Title: Amidohydrolase (ZMO0312) in Zymomonas mobilis

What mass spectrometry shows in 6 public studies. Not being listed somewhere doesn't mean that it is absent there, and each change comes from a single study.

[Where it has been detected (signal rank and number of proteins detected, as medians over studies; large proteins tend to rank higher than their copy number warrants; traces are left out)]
- cultured cells [no. 680 of 1500 (6 studies, 650 to 780)]

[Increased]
- cellobiose-adapted growth vs glucose growth — cell pellets of Zymomonas mobilis ZM4 expressing Caulobacter crescentus glycosyl hydrolase GH3 — 4.1x (n=3)
- sucrose-adapted growth vs glucose growth — cell pellets of Zymomonas mobilis ZM4 expressing Caulobacter crescentus glycosyl hydrolase GH3 — 1.8x (n=3)
- cellobiose-adapted growth vs glucose growth — extracellular fraction (culture supernatant) of Zymomonas mobilis ZM4 expressing Caulobacter crescentus glycosyl hydrolase GH3 — 2x (n=3)
- aerobic vs anaerobic growth, rich medium, stationary phase — Zymomonas mobilis ZM4 cells grown in rich medium with glucose — 1.7x (n=3)
- 6 h vs first sample during ammonium-limited shift to N2 fixation — anaerobic minimal-medium cultures of Zymomonas mobilis ZM4 grown on glucose — 1.7x (n=3)
- 0.15 M isobutanol vs untreated minimal medium — Zymomonas mobilis ZM4 cultures grown anaerobically — 1.9x (n=4)